# Putative oxidoreductase (PA14_06960) in Pseudomonas aeruginosa

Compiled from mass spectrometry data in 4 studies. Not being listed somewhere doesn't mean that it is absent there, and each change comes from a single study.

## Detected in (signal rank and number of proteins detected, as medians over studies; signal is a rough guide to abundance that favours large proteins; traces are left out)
- pellicle biofilm	no. 680 of 1800 (1 study)
- cultured cells	no. 1500 of 2700 (3 studies, 440 to 1500)

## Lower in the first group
- nutrient-replete growth vs 48 h nitrogen starvation — Pseudomonas aeruginosa UCBPP-PA14 cells in MOPS minimal medium — 7.5× (n=4)